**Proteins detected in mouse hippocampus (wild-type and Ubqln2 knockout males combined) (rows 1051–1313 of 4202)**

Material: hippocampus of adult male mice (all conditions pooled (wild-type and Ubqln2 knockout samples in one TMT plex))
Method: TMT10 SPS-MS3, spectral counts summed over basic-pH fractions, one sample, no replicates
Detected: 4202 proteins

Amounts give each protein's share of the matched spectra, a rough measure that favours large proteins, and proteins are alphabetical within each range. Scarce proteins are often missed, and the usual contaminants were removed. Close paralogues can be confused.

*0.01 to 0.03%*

2900026A02Rik
Aacs
Abcf1
Abcf3
Abl2
Acad9
Acadm
Acadvl
Acan
Acap3
Adcy2
Adcy5
Adgrb2
Adh5
Agap3
Agtpbp1
Ahi1
Aimp1
Ak3
Alcam
Anks1b
Ap1m1
Aplp1
Arfgap2
Arhgef26
Arid1b
Asap1
Asl
Atg16l1
Atp9a
Bclaf1
Blvra
Bod1l
Brinp1
Brsk2
C2cd5
Cadm2
Camkk2
Carmil2
Cat
Ccar1
Ccdc6
Ccdc93
Cdk5
Chchd3
Chkb
Clic6
Clmn
Clptm1
Cndp2
Cnn3
Coro7
Cox6b1
Cpd
Crk
Cspg4
Ctbp1
Ctnna1
Ctps1
Cul9
Cyb5r3
Cyc1
Dagla
Dgkh
Dmtn
Dock10
Dop1b
Dpp3
Dync1i1
Dync1li2
Dync2h1
Efl1
Efr3b
Eif3i
Eif5
Epn2
Etfb
Exoc1
Exoc3
Fabp3
Faf1
Fam171a2
Farsa
Fmr1
Fn3krp
Fnbp1
Fxr1
G3bp2
Gfpt1
Gja1
Gldc
Glrx
Glrx3
Gnl1
Golga2
Gpc1
Gprasp1
Gprasp2
Gpx4
Grk2
Gtf3c1
Gucy1b1
Hbb-bs
Hbs1l
Hectd3
Herc2
Hivep2
Hnrnpc
Hnrnpul1
Homer1
Homer2
Hsd17b4
Hspe1
Ilkap
Itgb2
Jph1
Katnb1
Kcnd2
Kcnq2
Khdrbs3
Kif1b
Kifbp
Ksr1
Lancl2
Larp4b
Lemd3
Lin7a
Lmtk3
Lrrc47
Lypla2
Lzts3
Magi3
Man2c1
Map1s
Mapre1
Mars1
Mast1
Mat2a
Mccc2
Me1
Micu1
Mif
mKIAA0687
Mog
Msn
Mtdh
Mthfd1l
Mtus2
Mylk
Naa25
Nckipsd
Ndel1
Ndufa13
Ndufa4
Ndufa9
Nedd4l
Nhsl2
Nid2
Nlgn2
Nln
Nme1
Nolc1
Nrp2
Ntrk3
Numbl
Nup133
Nup93
Pak3
Parp1
Pde4b
Pdlim5
Pdxk
Pdxp
Pex5
Pfas
Pgm3
Phf3
Phlpp1
Picalm
Pik3r4
Plcb3
Pls3
Plxnb2
Plxnd1
Ppfia4
Ppib
Ppp1r12b
Prepl
Prnp
Psap
Psma4
Psma7
Psmb1
Psmb5
Psmd12
Psmd4
Ptpra
Purg
Rab11fip2
Rabep2
Ralbp1
Rangap1
Rars1
Rasgrf2
Rbm14
Rimbp2
Rims2
Ripor1
Robo1
Rock1
Rpl13
Rpl18a
Rpl6
Ruvbl2
Sae1
Samm50
Scamp1
Sh3bgrl2
Shroom2
Shtn1
Sirt2
Skic3
Slc32a1
Slc7a14
Smpd3
Snap29
Sorcs3
Sparcl1
Spart
Sri
Srp72
Stim2
Strbp
Strip1
Stub1
Stxbp5
Suclg1
Supt16h
Supt6h
Tars3
Tcea1
Tcf20
Tecpr1
Tp53bp1
Trip11
Trip12
Tsc2
Unc80
Usp8
Vcam1
Vgf
Vps11
Vps18
Vps50
Vps51
Vps53
Vwa5a
Washc2
Wdfy1
Wdr13
Wdr37
Xpo1
Zc2hc1a